# Caenorhabditis elegans TIL domain-containing protein (C25E10.10) [Q18159]

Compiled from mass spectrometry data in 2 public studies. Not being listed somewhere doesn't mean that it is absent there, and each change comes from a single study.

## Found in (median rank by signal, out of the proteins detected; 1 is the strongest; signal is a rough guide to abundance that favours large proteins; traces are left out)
adult worm | rank 1100 of 1900 (1 study)

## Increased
whole adult C. elegans worms | day 5 vs day 1 of adulthood, wild type | 2.3× (n=4)
whole adult C. elegans worms | day 15 vs day 1 of adulthood, wild type | 3.8× (n=4)

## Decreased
single whole aged Caenorhabditis elegans worms | mobility class C vs mobility class A | quantified only in Class A (n=10)